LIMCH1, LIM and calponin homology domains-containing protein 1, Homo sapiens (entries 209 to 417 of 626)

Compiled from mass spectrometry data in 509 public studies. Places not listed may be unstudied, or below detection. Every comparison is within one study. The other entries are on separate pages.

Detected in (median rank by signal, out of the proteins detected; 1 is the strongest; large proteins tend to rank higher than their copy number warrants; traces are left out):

* KGN cells — rank 2600 of 4600 (2 studies, 2000 to 3200)
* SK-N-BE(2)-C cells — rank 2700 of 4700 (1 study)
* T47D cells — rank 2700 of 4700 (2 studies, 1300 to 4000)
* aortic smooth muscle cells — rank 2800 of 5300 (1 study)
* A549-ACE2 cells (Homo sapiens with Severe acute respiratory syndrome-related coronavirus) — rank 2900 of 5700 (1 study)
* LGG275 astrocytoma cells — rank 2800 of 5300 (1 study)
* induced neurons — rank 3500 of 8100 (2 studies, 2800 to 4300)
* low-grade serous ovarian carcinoma cell lines — rank 2900 of 5500 (1 study)
* skin fibroblasts — rank 2600 of 4300 (4 studies, 930 to 5400)
* A375 cells — rank 3300 of 6800 (7 studies, 980 to 5400)
* melanoma cells — rank 3400 of 7400 (1 study)
* adrenal gland — rank 3300 of 6900 (2 studies, 3000 to 3600)
* monocyte-derived mature dendritic cells (Homo sapiens with Human alphaherpesvirus 1) — rank 2500 of 3900 (1 study)
* coronary artery endothelial cells — rank 2800 of 4800 (1 study)
* cerebellum — rank 2500 of 3800 (1 study)
* COR-L24 cells — rank 3700 of 8500 (1 study)
* HFF-1 cells — rank 3400 of 7200 (2 studies)
* U2OS cells — rank 3500 of 7500 (8 studies, middle half 3400 to 3900)
* bone marrow stromal stem cells — rank 2500 of 3700 (1 study)
* osteosarcoma cells — rank 3500 of 7100 (1 study)
* osteoblasts — rank 3500 of 7100 (1 study)
* MDA-MB-468 cells — rank 3200 of 6200 (4 studies, 2300 to 3500)
* astrocytes (Homo sapiens with Severe acute respiratory syndrome coronavirus 2) — rank 3100 of 5600 (1 study)
* anterior lens capsule — rank 3100 of 5500 (1 study)
* testis — rank 3200 of 5700 (1 study)
* Huh7 cells (Homo sapiens with Severe acute respiratory syndrome coronavirus 2) — rank 2700 of 4200 (1 study)
* tumor — rank 3300 of 6200 (1 study)
* HFFF2 cells (Homo sapiens with Human betaherpesvirus 5) — rank 3500 of 6800 (1 study)
* KURAMOCHI cells — rank 3000 of 5100 (1 study)
* RD cells — rank 3700 of 7700 (2 studies, 3500 to 4000)
* MD55A3 cells — rank 3700 of 7700 (1 study)
* fibroblasts (Homo sapiens with Human betaherpesvirus 5) — rank 3500 of 6900 (1 study)
* medulloblastoma — rank 3800 of 8200 (1 study)
* Huh1 cells — rank 3300 of 5900 (2 studies, 2300 to 4200)
* aortic endothelial cells — rank 3300 of 6100 (2 studies, 2000 to 4700)
* lung tumor — rank 3500 of 6600 (3 studies, 2700 to 4200)
* medulloblastoma tumor — rank 3900 of 8300 (1 study)
* mature monocyte-derived dendritic cells — rank 2600 of 3800 (1 study)
* Ishikawa cells — rank 3500 of 6800 (1 study)
* monocyte-derived mature dendritic cells — rank 2700 of 3900 (1 study)
* 1321N1 cells — rank 4500 of 11000 (1 study)
* astrocytes (Homo sapiens with Human immunodeficiency virus 1 with Severe acute respiratory syndrome coronavirus 2) — rank 3200 of 5600 (1 study)
* embryoid bodies — rank 3700 of 7200 (1 study)
* glioma stem cells — rank 4000 of 8500 (2 studies, 3900 to 4100)
* astrocytes — rank 3300 of 5600 (1 study)
* HT-1080 cells — rank 4000 of 8500 (2 studies, 3600 to 4500)
* KYSE-270 cells — rank 4000 of 8300 (1 study)
* mammary epithelial and breast cancer cell lines — rank 2900 of 4300 (1 study)
* kidney tubular epithelial cells — rank 4200 of 9200 (1 study)
* A2780 cells — rank 3800 of 7300 (1 study)
* pancreatic islets — rank 3200 of 5200 (2 studies, 2300 to 4100)
* kidney endothelial cells — rank 4100 of 8500 (1 study)
* cultured breast cell line — rank 3700 of 6900 (1 study)
* MCF7 cells — rank 3700 of 6900 (7 studies, 1700 to 4500)
* lymphoma cell lines — rank 4300 of 9100 (1 study)
* 1BR3-hTERT cells — rank 3900 of 7400 (1 study)
* BLM cells — rank 4000 of 7700 (1 study)
* HAP1 cells — rank 3900 of 7200 (7 studies, 1100 to 5600)
* NIH:OVCAR-3 cells — rank 3200 of 4900 (1 study)
* dental pulp stem cells — rank 3000 of 4400 (1 study)
* CD34+ hematopoietic stem/progenitor cells — rank 3800 of 7000 (1 study)
* SU.86.86 cells — rank 4100 of 7900 (1 study)
* MDA-MB-231-LM2 cells — rank 3500 of 5600 (1 study)
* HT-29 cells — rank 4300 of 8300 (2 studies, 3100 to 5400)
* cardiac organoids — rank 3800 of 6600 (1 study)
* MCF10A cells — rank 4300 of 8400 (2 studies, 4100 to 4500)
* neural stem cells — rank 4500 of 8400 (2 studies, 2700 to 6200)
* SK-MEL-28 cells — rank 5100 of 11000 (1 study)
* brain endothelial cells — rank 4500 of 8500 (1 study)
* OVCAR-3 cells — rank 4600 of 8700 (2 studies, 4400 to 4800)
* hippocampal graft (Homo sapiens with Mus musculus) — rank 4400 of 7600 (1 study)
* granulosa cells — rank 3800 of 5700 (1 study)
* foreskin fibroblasts — rank 4300 of 7200 (1 study)
* RKO cells — rank 4300 of 7100 (4 studies, 2800 to 4800)
* HaCaT cells — rank 4500 of 8100 (2 studies, 3300 to 5800)
* MFM223 and MDA-MB-231 cells — rank 4200 of 6900 (1 study)
* telencephalic organoids — rank 3900 of 5900 (1 study)
* Huh7 cells — rank 4800 of 8600 (4 studies, 1900 to 6200)
* K562 cells — rank 4400 of 7300 (2 studies)
* KCNR cells — rank 4800 of 8700 (1 study)
* metastatic pancreatic ductal adenocarcinoma tumor — rank 4300 of 7000 (1 study)
* breast — rank 4500 of 7300 (1 study)
* fibroblasts (Homo sapiens with human cytomegalovirus) — rank 4300 of 6600 (1 study)
* MelJuSo cells — rank 4400 of 6700 (1 study)
* HEK293 cells — rank 5200 of 9000 (4 studies, 4200 to 6000)
* SaOS-2 cells — rank 4600 of 7000 (1 study)
* LPS141 cells — rank 4500 of 6600 (1 study)
* SK-MEL-2 cells — rank 4500 of 6600 (1 study)
* HCT116 cells — rank 5500 of 9900 (2 studies, 5100 to 5900)
* ovarian tumor — rank 4600 of 6800 (2 studies, 4200 to 5100)
* SK-MEL-147 cells — rank 5100 of 8000 (1 study)
* HMC3 cells — rank 5200 of 8100 (2 studies, 4700 to 5600)
* colon organoids — rank 5100 of 7500 (1 study)
* iPSC-derived macrophages — rank 5600 of 9100 (1 study)
* HEK293T cells — rank 5900 of 9600 (3 studies, 5800 to 6300)
* Flp-In T-REx 293 cells — rank 5600 of 8300 (1 study)
* cultured cancer cells — rank 5600 of 8300 (1 study)
* Merkel cell carcinoma xenograft tumor (Homo sapiens with Mus musculus) — rank 6800 of 11000 (1 study)
* iPSC-derived cardiomyocytes — rank 7500 of 11000 (1 study)

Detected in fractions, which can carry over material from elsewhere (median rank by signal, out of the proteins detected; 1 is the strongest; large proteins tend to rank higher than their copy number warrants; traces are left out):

* aorta, heparin cation exchange peak — rank 140 of 1900 (1 study)
* retinal pigment epithelium, mitochondria-enriched fraction — rank 540 of 4100 (1 study)
* kidney organoids, cellular fraction — rank 750 of 4100 (1 study)
* fetal cortex cerebroids, soluble ECM fraction — rank 630 of 2800 (1 study)
* cerebral cortex, synaptoneurosomes — rank 900 of 5400 (1 study)
* hippocampus, lysis buffer extract — rank 910 of 4300 (1 study)
* spinal cord, synaptoneurosomes — rank 1000 of 5500 (1 study)
* hippocampus, RIPA buffer extract — rank 930 of 4200 (1 study)
* angular gyrus, sarkosyl-insoluble fraction — rank 1300 of 7500 (1 study)
* PC-3 cells, extracellular vesicles — rank 900 of 3600 (1 study)
* fibroblasts, nucleus — rank 1300 of 6600 (1 study)
* fibroblasts, cytosol (Homo sapiens with Murine respirovirus) — rank 1300 of 5900 (1 study)
* LNCaP cells, extracellular vesicles — rank 1100 of 3800 (1 study)
* brain white matter, myelin — rank 1200 of 4600 (1 study)
* fibroblasts, cytosol — rank 1500 of 6100 (1 study)
* fibroblasts, nucleus (Homo sapiens with Murine respirovirus) — rank 1700 of 6600 (1 study)

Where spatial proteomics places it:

* nucleosol (UniProt gives cytoplasm and cytoskeleton) — HCC827 cells, MCF7 cells
* nucleus (UniProt gives cytoplasm and cytoskeleton) — NCI-H1975 cells, NCI-H2009 cells
* cytosol — A549 cells

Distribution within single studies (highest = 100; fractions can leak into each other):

* autonomic ganglia cancer cell lines 100, prostate cancer cell lines 73, thyroid cancer cells 70, pleura cancer cell lines 67, down to haematopoietic and lymphoid cancer cell lines 10
* HCC1187 cells 100, HCC70 cells 48, HCC1937 cells 37, HCC1954 cells 33, down to LCC2 cells 16
* BT-20 cells 100, HCC38 cells 78, CAL-51 cells 55, HCC1143 cells 54, down to T47D cells 21
* SUM185PE cells 100, MDA-MB-231 cells 55, HCC2157 cells 40, MDA-MB-453 cells 38, down to BT-549 cells 13
* left ventricle 100, right atrium 43, left atrium 31
* HT-29 cells 100, RKO cells 61, induced pluripotent stem cells 52
* embryoid bodies 100, foreskin fibroblasts 74, embryonic stem cells 54
* RPMI-8402 cells 100, MHH-CALL-3 cells 66, COG-LL-402h cells 49, RCH-ACV cells 41, down to KARPAS-45 cells 3
* TT cells 100, COR-L24 cells 62, KYSE-270 cells 48, SU.86.86 cells 43
* white adipose tissue 100, adipocytes 93, stromal vascular fraction 31
* RPE1 cells 100, U2OS cells 63, HEK293T cells 9, HCT116 cells 8
* BLM cells 100, SK-MEL-147 cells 53, LPS141 cells 40, SK-MEL-2 cells 38, down to NCI-H1975 cells 31
* SW1990 cells 100, Panc 10.05 cells 69, HPAC cells 3, AsPC-1 cells 3, down to MIA PaCa-2 cells 1
* LNCaP cells 100, A549 cells 23, GAMG cells 15, U2OS cells 9, down to HepG2 cells 1
* SNU-387 cells 100, SNU-182 cells 57, HuH-1 cells 34, HLF cells 31, down to PH5CH-LTm cells 1
* IGROV1 cells 100, JHOC-5 cells 63, CaOV3 cells 62, OVSAHO cells 53, down to NIH:OVCAR-3 cells 35

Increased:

* gemcitabine (20 nM, 24 h) vs untreated — human A375 melanoma cells — 1.6-fold (n=3)
* dexamethasone (1 µM, 48 h) vs untreated — human A549 lung adenocarcinoma cells — 1.7-fold (n=4)
* Y-39983 ROCK inhibitor (1 µM, 48 h) vs vehicle control — human ARPE-19 retinal pigment epithelial cells — 1.7-fold (n=3)
* 20 µM E2 vs untreated — human BT474 breast cancer cells — 2.9-fold (n=4)
* SARS-CoV-2 infection (24 h) vs mock — human Calu-3 cells — 1.4-fold (n=3)
* alpha variant SARS-CoV-2 (7 days) vs not infected — human Calu-3 lung adenocarcinoma cells — 1.4-fold (n=3)
* day 70 vs day 0 of differentiation — human cerebral organoids derived from stem cells — 2.8-fold (n=4)
* day 120 vs day 0 of differentiation — human cerebral organoids derived from stem cells — 3.1-fold (n=4)
* doxycycline-induced EWSR1-ERG knockdown vs untreated — human CHLA-25 Ewing sarcoma cells with doxycycline-inducible EWSR1-ERG shRNA — 2-fold (n=3)
* cortical organoids (IDMA medium) vs undifferentiated iPSCs — 10-week cortical organoids differentiated from human induced pluripotent stem cells vs human induced pluripotent stem cells (UCLiOO017-A-1 line) — quantified only in IDMA organoid (n=3)
* Plasmax vs DMEM culture medium — human CRL-1620 brain cancer cells — quantified only in Plasmax (n=3)
* embryoid body differentiation vs undifferentiated stem cells — embryoid bodies differentiated from human H9 embryonic stem cells vs human H9 embryonic stem cells — 1.8-fold (n=3)
* doxycycline-induced EWSR1-FLI1 knockdown vs untreated — human EW-1 Ewing sarcoma cells with doxycycline-inducible EWSR1-FLI1 shRNA — 1.6-fold (n=3)
* doxycycline-induced EWSR1-FLI1 knockdown vs untreated — human EW-22 Ewing sarcoma cells with doxycycline-inducible EWSR1-FLI1 shRNA — 2.7-fold (n=3)
* doxycycline-induced EWSR1-ERG knockdown vs untreated — human EW-3 Ewing sarcoma cells with doxycycline-inducible EWSR1-ERG shRNA — 1.7-fold (n=3)
* 5 µM FRB44 vs untreated — patient-derived GNS166 glioma stem cells cultured as adherent neural stem cell cultures — 1.6-fold (n=4)
* NAA30 knockout vs wild type — human HAP1 cells — quantified only in NAA30 KO (n=4)
* NAA35 knockout vs wild type — human HAP1 cells — quantified only in NAA35 KO (n=4)
* gefitinib-resistant HCC827/GR vs parental HCC827 — human HCC827 lung adenocarcinoma cells — 4.2-fold (n=3)
* non-peripartum cardiomyopathy vs healthy donors — left ventricular myocardium of adult women — 1.4-fold (n=4)
* COX6B1 knockout vs wild type — human HEK293 cells — 2-fold (n=3)
* MLN4924 (2 µM, 24 h) vs DMSO — human HEK293T cells — 1.8-fold (n=3)
* chronic heat stress 39 °C for 4 days vs 37 °C, wild type — human HEK293T cells — 1.7-fold (n=3)
* chronic heat stress 39 °C for 1 day vs 37 °C, Hsp90α knockout — human HEK293T cells — 1.8-fold (n=3)
* chronic heat stress 39 °C for 4 days vs 37 °C, Hsp90α knockout — human HEK293T cells — 3-fold (n=3)
* chronic heat stress 39 °C for 1 day vs 37 °C, Hsp90β knockout — human HEK293T cells — 1.7-fold (n=3)
* chronic heat stress 39 °C for 4 days vs 37 °C, Hsp90β knockout — human HEK293T cells — 2.9-fold (n=3)
* NCGC-6782 (1 µM, 24 h) vs DMSO — human HT-1080 cells — 2.1-fold (n=4)
* ionizing radiation-induced senescence vs proliferating cells — human hTERT RPE-1 retinal pigment epithelial cells — 2.2-fold (n=4)
* induced hepatocytes vs iPSCs, both control — induced hepatocytes differentiated from human iPSCs in culture vs human induced pluripotent stem cells — quantified only in iHep control (n=5)
* Ngn2-induced neurons (18 days) vs hiPSCs — human hiPSC-derived Ngn2-induced neurons vs human hiPSCs — 17-fold (n=2)
* day 1 vs day 0 of neuronal differentiation — H9 human embryonic stem cells differentiating into induced neurons by NGN2 induction — 2.7-fold (n=2)
* day 2 vs day 0 of neuronal differentiation — H9 human embryonic stem cells differentiating into induced neurons by NGN2 induction — 6.1-fold (n=2)
* day 4 vs day 0 of neuronal differentiation — H9 human embryonic stem cells differentiating into induced neurons by NGN2 induction — 7.4-fold (n=2)
* day 6 vs day 0 of neuronal differentiation — H9 human embryonic stem cells differentiating into induced neurons by NGN2 induction — 5.5-fold (n=2); this study has 3 more such comparisons
* day 7 of neuronal induction vs undifferentiated iPSCs — human iPSC-derived cells carrying doxycycline-inducible NGN2, cultured feeder-free — quantified only in Day 7 neurons (n=3)
* day 14 of neuronal induction vs undifferentiated iPSCs — human iPSC-derived cells carrying doxycycline-inducible NGN2, cultured feeder-free — quantified only in Day 14 neurons (n=3)
* day 60 vs day 5 of maturation, cTnC D65A mutant — human iPSC-derived cardiomyocytes — 24-fold (n=3)
* day 17 of differentiation vs day 0 — human induced pluripotent stem cells differentiated into keratinocytes in culture — 6.2-fold (n=5)
* chronic BRAF-inhibitor resistant vs parental, both DMSO-treated — human K029A melanoma cells — 8.7-fold (n=3)
* 50 µM forskolin (24 h) vs ethanol solvent control — human KGN granulosa tumor cells — 1.7-fold (n=3)
* chromophobe renal cell carcinoma tumour vs adjacent healthy kidney tissue — adjacent non-tumour kidney tissue from patients with chromophobe renal cell carcinoma — 7.6-fold (n=10)
* differentiation day 3 (72 h) vs proliferating myoblasts (day -1) — immortalized human KM155C25 skeletal muscle satellite cells — 2-fold (n=3)
* differentiation day 4 (96 h) vs proliferating myoblasts (day -1) — immortalized human KM155C25 skeletal muscle satellite cells — 2.7-fold (n=3)
* LNCaP prostate cancer cells vs benign RWPE-1 cells, both in MEM — human LNCaP prostate cancer cells vs human RWPE-1 benign prostate epithelial cells — 3.2-fold (n=3)
* 10 nM R1881 vs ethanol vehicle — human LNCaP cells grown in charcoal-stripped serum medium — 1.9-fold (n=3)
* STARD7 shRNA knockdown vs control shRNA — human MCF7 breast cancer cells — 1.7-fold (n=3)
* palbociclib (7 days) vs DMSO, in serum-containing medium — human MDA-MB-231 breast cancer cells — 1.7-fold (n=2)
* palbociclib (7 days) vs DMSO, serum-free medium for the last 24 h — human MDA-MB-231 breast cancer cells — 2-fold (n=3)
* Melbourne Medium vs conventional DMEM, both in 2D culture — human MDA-MB-231 breast cancer cells — 3-fold (n=4)
* MDA-MB-231 triple-negative breast cancer cells vs non-tumorigenic MCF-10A cells — human MDA-MB-231 breast cancer cells vs human MCF-10A breast epithelial cells — 6.1-fold (n=9)
* IGF1 supplementation vs none, day 5 of differentiation — primary human myotubes differentiated in culture from skeletal muscle myoblasts in serum-free medium — 1.7-fold (n=4)
* IGF1 supplementation vs none, day 7 of differentiation — primary human myotubes differentiated in culture from skeletal muscle myoblasts in serum-free medium — 1.6-fold (n=4)
* IGF1 supplementation vs none, day 8 of differentiation — primary human myotubes differentiated in culture from skeletal muscle myoblasts in serum-free medium — 1.6-fold (n=4)
* IGF1 supplementation vs none, day 9 of differentiation — primary human myotubes differentiated in culture from skeletal muscle myoblasts in serum-free medium — 2.1-fold (n=4); this study has 3 more such comparisons
* ALKAL2 with lorlatinib vs ALKAL2 alone, 24 h — human NB1 neuroblastoma cells — 1.3-fold (n=2)
* EZH2 inhibitor vs DMSO — human OCI-Ly18 diffuse large B cell lymphoma cells — quantified only in EZH2 inhibitor (n=4)
* DOT1L inhibitor plus EZH2 inhibitor vs DMSO — human OCI-Ly18 diffuse large B cell lymphoma cells — quantified only in Combination (n=4)
* day 3 vs day 0 of neuronal induction, 2D culture — human ReNcell neural stem cells differentiated into neurons — 2.3-fold (n=2)
* day 8 vs day 0 of neuronal induction, 2D culture — human ReNcell neural stem cells differentiated into neurons — 2.4-fold (n=2)
* day 18 vs day 0 of neuronal induction, 2D culture — human ReNcell neural stem cells differentiated into neurons — 2.1-fold (n=2)
* day 3 vs day 0 of neuronal induction, 3D culture — human ReNcell neural stem cells differentiated into neurons — 1.9-fold (n=2); this study has 2 more such comparisons
* retinoic acid (7 days) vs vehicle — human SH-SY5Y neuroblastoma cells — quantified only in RA 7 d (n=3)
* differentiation for 10 days vs undifferentiated, wild type — human SH-SY5Y neuroblastoma cells — 6-fold (n=3)
* 3D culture vs 2D culture — human SK-HEP-1 hepatocellular carcinoma cells — 2.1-fold (n=4)
* H2O2 (5 min) vs untreated — chromatin fraction of human U2OS cells — 1.7-fold (n=4)

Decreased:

* BRAF-inhibitor-resistant A375R vs parental A375, both DMSO-treated — BRAF-inhibitor-resistant human A375R melanoma cells selected with PLX4032 vs human A375 melanoma cells — 1.7-fold (n=4)
* NS1 G184R vs NS1 G184 virus (S103/I106 background) — human A549 cells — 1.6-fold (n=6)
* NS1 G184R vs NS1 G184 virus (F103/M106 background) — human A549 cells — 1.7-fold (n=6)
* influenza A virus infection (18 h) vs mock — human A549 cells — 1.5-fold (n=3)
* PRDX6 knockdown vs control siRNA — human A549 lung carcinoma cells — 2.2-fold (n=3)
* PRDX6 knockdown vs control siRNA, both with 4 Gy ionizing radiation — human A549 lung carcinoma cells — 2.3-fold (n=3)
* 50 µM morphine (24 h) vs untreated — primary human brain microvascular endothelial cells grown in culture — 2-fold (n=3)
* 100 µM morphine (24 h) vs untreated — primary human brain microvascular endothelial cells grown in culture — 1.8-fold (n=3)
* BT-549 triple-negative breast cancer cells vs non-tumorigenic MCF-10A cells — human BT-549 breast cancer cells vs human MCF-10A breast epithelial cells — 2.5-fold (n=9)